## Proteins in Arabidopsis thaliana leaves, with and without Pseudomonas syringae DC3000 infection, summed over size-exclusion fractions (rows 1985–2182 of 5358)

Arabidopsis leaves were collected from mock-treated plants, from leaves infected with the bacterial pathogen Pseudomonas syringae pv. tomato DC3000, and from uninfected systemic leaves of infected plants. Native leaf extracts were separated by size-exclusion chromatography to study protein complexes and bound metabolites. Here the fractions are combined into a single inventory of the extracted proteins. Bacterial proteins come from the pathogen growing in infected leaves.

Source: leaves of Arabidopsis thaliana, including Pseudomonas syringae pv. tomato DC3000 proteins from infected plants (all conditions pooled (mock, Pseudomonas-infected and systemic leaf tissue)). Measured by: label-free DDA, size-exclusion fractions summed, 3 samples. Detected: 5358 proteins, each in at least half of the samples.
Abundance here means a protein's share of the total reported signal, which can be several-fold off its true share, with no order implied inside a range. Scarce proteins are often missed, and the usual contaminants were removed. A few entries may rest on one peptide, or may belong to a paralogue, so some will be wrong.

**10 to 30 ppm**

| symbol | name | organism |
| --- | --- | --- |
| AAE5 | Probable acyl-activating enzyme 5, peroxisomal | Arabidopsis thaliana |
| ABA2 | Xanthoxin dehydrogenase | Arabidopsis thaliana |
| acnA | Aconitate hydratase | Pseudomonas syringae |
| ACT11 | Actin-11 | Arabidopsis thaliana |
| ADH1 | Alcohol dehydrogenase class-P | Arabidopsis thaliana |
| AGAL2 | Alpha-galactosidase 2 | Arabidopsis thaliana |
| AIG2LB | AIG2-like protein B | Arabidopsis thaliana |
| AK1 | Aspartokinase 1, chloroplastic | Arabidopsis thaliana |
| AOC4 | Allene oxide cyclase 4, chloroplastic | Arabidopsis thaliana |
| AP4M | AP-4 complex subunit mu | Arabidopsis thaliana |
| APS4 | ATP sulfurylase 4, chloroplastic | Arabidopsis thaliana |
| argC | N-acetyl-gamma-glutamyl-phosphate reductase | Pseudomonas syringae |
| asd-1 | Aspartate-semialdehyde dehydrogenase | Pseudomonas syringae |
| At1g06550 | 3-hydroxyisobutyryl-CoA hydrolase-like protein 5 | Arabidopsis thaliana |
| At1g07080 | At1g07080/F10K1_15 | Arabidopsis thaliana |
| At1g14310 | F14L17.7 protein | Arabidopsis thaliana |
| At1g16820 | Vacuolar ATP synthase catalytic subunit-related / V-ATPase-related / vacuolar proton pump-like protein | Arabidopsis thaliana |
| At1g32220 | Uncharacterized protein At1g32220, chloroplastic | Arabidopsis thaliana |
| At1g44835 | YbaK/aminoacyl-tRNA synthetase-associated domain-containing protein | Arabidopsis thaliana |
| At1g72880 | At1g72880 | Arabidopsis thaliana |
| At2g02400 | NAD(P)-binding Rossmann-fold superfamily protein | Arabidopsis thaliana |
| At2g24580 | Probable sarcosine oxidase | Arabidopsis thaliana |
| At2g26780 | ARM repeat superfamily protein | Arabidopsis thaliana |
| At2g30930 | Expressed protein | Arabidopsis thaliana |
| At2g36145 | Expressed protein | Arabidopsis thaliana |
| At2g44850 | Uncharacterized protein At2g44850 | Arabidopsis thaliana |
| AT2S3 | 2S seed storage protein 3 | Arabidopsis thaliana |
| At3g04480 | Diphthine--ammonia ligase | Arabidopsis thaliana |
| At3g05625 | At3g05625 | Arabidopsis thaliana |
| At3g14920 | Peptide-N4-(N-acetyl-beta-glucosaminyl)asparagine amidase A protein | Arabidopsis thaliana |
| At3g16190 | Probable inactive nicotinamidase At3g16190 | Arabidopsis thaliana |
| At3g16850 | Pectin lyase-like superfamily protein | Arabidopsis thaliana |
| At3g50520 | Phosphoglycerate mutase-like protein 4 | Arabidopsis thaliana |
| At3g51890 | Clathrin light chain 3 | Arabidopsis thaliana |
| At3g53970 | Probable proteasome inhibitor | Arabidopsis thaliana |
| At3g57940 | RNA cytidine acetyltransferase | Arabidopsis thaliana |
| At4g01897 | At4g01897 | Arabidopsis thaliana |
| At4g02340 | soluble epoxide hydrolase | Arabidopsis thaliana |
| At4g08240 | At4g08240 | Arabidopsis thaliana |
| At4g09520 | Cofactor-independent phosphoglycerate mutase | Arabidopsis thaliana |
| At4g16800 | Probable enoyl-CoA hydratase 2, mitochondrial | Arabidopsis thaliana |
| At4g20840 | Berberine bridge enzyme-like 21 | Arabidopsis thaliana |
| At4g29490 | Xaa-Pro dipeptidase | Arabidopsis thaliana |
| At4g34215 | Probable carbohydrate esterase At4g34215 | Arabidopsis thaliana |
| At4g34480 | Glucan endo-1,3-beta-glucosidase 7 | Arabidopsis thaliana |
| At5g13450 | ATP synthase subunit O, mitochondrial | Arabidopsis thaliana |
| At5g42765 | Plasma membrane fusion protein | Arabidopsis thaliana |
| At5g58090 | Glucan endo-1,3-beta-glucosidase 6 | Arabidopsis thaliana |
| At5g59870 | Probable histone H2A.7 | Arabidopsis thaliana |
| At5g64430 | At5g64430 | Arabidopsis thaliana |
| At5g67150 | Anthranilate N-hydroxycinnamoyl/benzoyltransferase-like protein | Arabidopsis thaliana |
| ATG3 | Autophagy-related protein 3 | Arabidopsis thaliana |
| ATHX | Thioredoxin X, chloroplastic | Arabidopsis thaliana |
| BAM1 | Beta-amylase 1, chloroplastic | Arabidopsis thaliana |
| BIP1 | Heat shock 70 kDa protein BIP1 | Arabidopsis thaliana |
| BTF3 | Basic transcription factor 3 | Arabidopsis thaliana |
| CAD5 | cinnamyl-alcohol dehydrogenase | Arabidopsis thaliana |
| CHI3 | Probable chalcone--flavanone isomerase 3 | Arabidopsis thaliana |
| ChiC | Class V chitinase | Arabidopsis thaliana |
| CHLI2 | Magnesium-chelatase subunit ChlI-2, chloroplastic | Arabidopsis thaliana |
| CIP1 | COP1-interactive protein 1 | Arabidopsis thaliana |
| CK1 | Probable choline kinase 1 | Arabidopsis thaliana |
| CM2 | Chorismate mutase 2 | Arabidopsis thaliana |
| COAD | Phosphopantetheine adenylyltransferase | Arabidopsis thaliana |
| COI1 | Coronatine-insensitive protein 1 | Arabidopsis thaliana |
| CRR6 | Chlororespiratory reduction 6 | Arabidopsis thaliana |
| CSP3 | Cold shock domain-containing protein 3 | Arabidopsis thaliana |
| CYP71 | Peptidyl-prolyl cis-trans isomerase CYP71 | Arabidopsis thaliana |
| D14 | Strigolactone esterase D14 | Arabidopsis thaliana |
| DABB1 | Stress-response A/B barrel domain-containing protein DABB1 | Arabidopsis thaliana |
| DHDPS1 | 4-hydroxy-tetrahydrodipicolinate synthase 1, chloroplastic | Arabidopsis thaliana |
| DL3505W | Survival protein SurE-like phosphatase/nucleotidase | Arabidopsis thaliana |
| DL4585C | Poly(U)-specific endoribonuclease-B protein | Arabidopsis thaliana |
| DLD | D-lactate dehydrogenase [cytochrome], mitochondrial | Arabidopsis thaliana |
| DRG1 | Developmentally-regulated G-protein 1 | Arabidopsis thaliana |
| DXS | 1-deoxy-D-xylulose-5-phosphate synthase, chloroplastic | Arabidopsis thaliana |
| EIF4G | Eukaryotic translation initiation factor 4G | Arabidopsis thaliana |
| eno1 | Enolase 1 | Pseudomonas syringae |
| ENO3 | Cytosolic enolase 3 | Arabidopsis thaliana |
| EXO70D2 | Exocyst subunit Exo70 family protein | Arabidopsis thaliana |
| EXO84B | Exocyst complex component EXO84B | Arabidopsis thaliana |
| F9K21.30 | ClpC-like protein | Arabidopsis thaliana |
| FATA2 | Oleoyl-acyl carrier protein thioesterase 2, chloroplastic | Arabidopsis thaliana |
| FPS2 | Farnesyl pyrophosphate synthase 2 | Arabidopsis thaliana |
| FREE1 | Protein FREE1 | Arabidopsis thaliana |
| FTRA1 | Ferredoxin-thioredoxin reductase subunit A1, chloroplastic | Arabidopsis thaliana |
| FUC1 | Alpha-L-fucosidase 1 | Arabidopsis thaliana |
| GER1 | GDP-L-fucose synthase 1 | Arabidopsis thaliana |
| GET3B | ATPase GET3B | Arabidopsis thaliana |
| GLP4 | Germin-like protein subfamily 2 member 1 | Arabidopsis thaliana |
| GLXI-LIKE | At5g57040 | Arabidopsis thaliana |
| GRXC4 | Glutaredoxin-C4 | Arabidopsis thaliana |
| GSNAP | Gamma-soluble NSF attachment protein | Arabidopsis thaliana |
| HBP1 | At1g17100 | Arabidopsis thaliana |
| HPCA1 | Leucine-rich repeat receptor protein kinase HPCA1 | Arabidopsis thaliana |
| HS1 | Stress-response A/B barrel domain-containing protein HS1 | Arabidopsis thaliana |
| HTR2 | Histone H3.1 | Arabidopsis thaliana |
| ilvC | Ketol-acid reductoisomerase (NADP(+)) | Pseudomonas syringae |
| IMPA4 | Importin subunit alpha-4 | Arabidopsis thaliana |
| JOX4 | Jasmonate-induced oxygenase 4 | Arabidopsis thaliana |
| KEU | SNARE-interacting protein KEULE | Arabidopsis thaliana |
| LSF2 | Phosphoglucan phosphatase LSF2, chloroplastic | Arabidopsis thaliana |
| LYM2 | LysM domain-containing GPI-anchored protein 2 | Arabidopsis thaliana |
| MAP2B | Methionine aminopeptidase 2B | Arabidopsis thaliana |
| map4kalpha2 | non-specific serine/threonine protein kinase | Arabidopsis thaliana |
| MDH2 | Malate dehydrogenase 2, cytoplasmic | Arabidopsis thaliana |
| metK | S-adenosylmethionine synthase | Pseudomonas syringae |
| MIND1 | Septum site-determining protein minD homolog, chloroplastic | Arabidopsis thaliana |
| MitHPPK/DHPS | Folate synthesis bifunctional protein, mitochondrial | Arabidopsis thaliana |
| MJE7.7 | FAD-dependent oxidoreductase domain-containing protein 1 | Arabidopsis thaliana |
| MOB1A | MOB kinase activator-like 1A | Arabidopsis thaliana |
| MOP9.8 | Dipeptidyl peptidase IV-like protein | Arabidopsis thaliana |
| MORF9 | Multiple organellar RNA editing factor 9, chloroplastic | Arabidopsis thaliana |
| MPPbeta | Probable mitochondrial-processing peptidase subunit beta, mitochondrial | Arabidopsis thaliana |
| MS3 | 5-methyltetrahydropteroyltriglutamate--homocysteine methyltransferase 3, chloroplastic | Arabidopsis thaliana |
| MUB3.7 | Emb|CAB89363.1 | Arabidopsis thaliana |
| NATA1 | L-ornithine N5-acetyltransferase NATA1 | Arabidopsis thaliana |
| NUDT1 | Nudix hydrolase 1 | Arabidopsis thaliana |
| NUDT14 | Nudix hydrolase 14, chloroplastic | Arabidopsis thaliana |
| NUDT19 | Nudix hydrolase 19, chloroplastic | Arabidopsis thaliana |
| oprF | Outer membrane porin OprF | Pseudomonas syringae |
| OTU5 | OVARIAN TUMOR DOMAIN-containing deubiquitinating enzyme 5 | Arabidopsis thaliana |
| P67 | Pentatricopeptide repeat-containing protein At4g16390, chloroplastic | Arabidopsis thaliana |
| PCBER1 | Phenylcoumaran benzylic ether reductase 1 | Arabidopsis thaliana |
| PDI | FrnE protein-like | Arabidopsis thaliana |
| PDIL1-6 | Protein disulfide isomerase-like 1-6 | Arabidopsis thaliana |
| PDS5E | Sister chromatid cohesion protein PDS5 homolog E | Arabidopsis thaliana |
| PDX2 | Probable pyridoxal 5'-phosphate synthase subunit PDX2 | Arabidopsis thaliana |
| PFD3 | Prefoldin subunit 3 | Arabidopsis thaliana |
| PHOS34 | Universal stress protein PHOS34 | Arabidopsis thaliana |
| PHOT1 | Phototropin-1 | Arabidopsis thaliana |
| PMAT1 | Phenolic glucoside malonyltransferase 1 | Arabidopsis thaliana |
| PMAT2 | Phenolic glucoside malonyltransferase 2 | Arabidopsis thaliana |
| PPC4-2 | Probable protein phosphatase 2C 21 | Arabidopsis thaliana |
| PRMT10 | Protein arginine N-methyltransferase PRMT10 | Arabidopsis thaliana |
| PRMT11 | Protein arginine N-methyltransferase 1.1 | Arabidopsis thaliana |
| PROC1 | Pyrroline-5-carboxylate reductase | Arabidopsis thaliana |
| PRORP1 | Proteinaceous RNase P 1, chloroplastic/mitochondrial | Arabidopsis thaliana |
| PSPTO_1164 | OmpA family protein | Pseudomonas syringae |
| PSPTO_1292 | Glucose ABC transporter, periplasmic glucose-binding protein, putative | Pseudomonas syringae |
| PSPTO_2736 | Biotin carboxylase | Pseudomonas syringae |
| PSPTO_3544 | DUF4432 family protein | Pseudomonas syringae |
| PSPTO_5432 | Type VI secretion system contractile sheath large subunit | Pseudomonas syringae |
| PTAC5 | Plastid transcriptionally active 5 | Arabidopsis thaliana |
| PTEN2A | Phosphatidylinositol 3,4,5-trisphosphate 3-phosphatase and protein-tyrosine-phosphatase PTEN2A | Arabidopsis thaliana |
| PYD2 | Dihydropyrimidinase | Arabidopsis thaliana |
| RABH1B | Ras-related protein RABH1b | Arabidopsis thaliana |
| RBP45A | Polyadenylate-binding protein RBP45A | Arabidopsis thaliana |
| RD21B | Probable cysteine protease RD21B | Arabidopsis thaliana |
| RDL2 | Probable cysteine protease RDL2 | Arabidopsis thaliana |
| RFNR1 | Ferredoxin--NADP reductase, chloroplastic | Arabidopsis thaliana |
| RGTA1 | Geranylgeranyl transferase type-2 subunit alpha 1 | Arabidopsis thaliana |
| RIBA3 | Monofunctional riboflavin biosynthesis protein RIBA 3, chloroplastic | Arabidopsis thaliana |
| RPL10AA | Large ribosomal subunit protein uL1z | Arabidopsis thaliana |
| RPL28C | Large ribosomal subunit protein eL28y | Arabidopsis thaliana |
| RPL34A | Large ribosomal subunit protein eL34z | Arabidopsis thaliana |
| RPL39A | Large ribosomal subunit protein eL39z/eL39x | Arabidopsis thaliana |
| rplP | Large ribosomal subunit protein uL16 | Pseudomonas syringae |
| rplU | Large ribosomal subunit protein bL21 | Pseudomonas syringae |
| rplX | Large ribosomal subunit protein uL24 | Pseudomonas syringae |
| rpmD | Large ribosomal subunit protein uL30 | Pseudomonas syringae |
| RPN13 | 26S proteasome regulatory subunit RPN13 | Arabidopsis thaliana |
| RPS21C | Small ribosomal subunit protein eS21y | Arabidopsis thaliana |
| RPS27AB | Ubiquitin-ribosomal protein eS31y fusion protein | Arabidopsis thaliana |
| SAP130B | Spliceosome-associated protein 130 B | Arabidopsis thaliana |
| SARD4 | Protein SAR DEFICIENT 4 | Arabidopsis thaliana |
| SAT3 | Serine acetyltransferase 3, mitochondrial | Arabidopsis thaliana |
| SBT35 | Subtilase family protein | Arabidopsis thaliana |
| SCPL11 | Serine carboxypeptidase-like 11 | Arabidopsis thaliana |
| SDR | Tropinone reductase homolog At2g29360 | Arabidopsis thaliana |
| SEC15B | Exocyst complex component SEC15B | Arabidopsis thaliana |
| SGT1A | Protein SGT1 homolog A | Arabidopsis thaliana |
| SH3P2 | SH3 domain-containing protein 2 | Arabidopsis thaliana |
| SKS17 | AT5g66920/MUD21_18 | Arabidopsis thaliana |
| SLY1 | SEC1 family transport protein SLY1 | Arabidopsis thaliana |
| SOT12 | Cytosolic sulfotransferase 12 | Arabidopsis thaliana |
| SRK2G | Serine/threonine-protein kinase SRK2G | Arabidopsis thaliana |
| SUMO1 | Small ubiquitin-related modifier 1 | Arabidopsis thaliana |
| SWAP70 | At2g30880/F7F1.9 | Arabidopsis thaliana |
| SYD | Chromatin structure-remodeling complex protein SYD | Arabidopsis thaliana |
| THA2 | Probable low-specificity L-threonine aldolase 2 | Arabidopsis thaliana |
| THO2 | THO complex subunit 2 | Arabidopsis thaliana |
| TPR1 | Topless-related protein 1 | Arabidopsis thaliana |
| tpx | Thiol peroxidase | Pseudomonas syringae |
| UBC10 | Ubiquitin-conjugating enzyme E2 10 | Arabidopsis thaliana |
| UBC36 | Ubiquitin-conjugating enzyme E2 36 | Arabidopsis thaliana |
| UGT71B7 | UDP-glycosyltransferase 71B7 | Arabidopsis thaliana |
| UGT71C5 | UDP-glycosyltransferase 71C5 | Arabidopsis thaliana |
| UGT74F2 | UDP-glycosyltransferase 74F2 | Arabidopsis thaliana |
| UGT76C1 | UDP-glycosyltransferase 76C1 | Arabidopsis thaliana |
| UGT85A2 | Glycosyltransferase | Arabidopsis thaliana |
| VHA-F | V-type proton ATPase subunit F | Arabidopsis thaliana |
| VIP1 | Inositol hexakisphosphate and diphosphoinositol-pentakisphosphate kinase VIP1 | Arabidopsis thaliana |
| VPS35C | Vacuolar protein sorting-associated protein 35C | Arabidopsis thaliana |
| VSP2 | Vegetative storage protein 2 | Arabidopsis thaliana |
| WLIM2B | LIM domain-containing protein WLIM2b | Arabidopsis thaliana |
| XDH1 | Xanthine dehydrogenase 1 | Arabidopsis thaliana |
| ZEP | Zeaxanthin epoxidase, chloroplastic | Arabidopsis thaliana |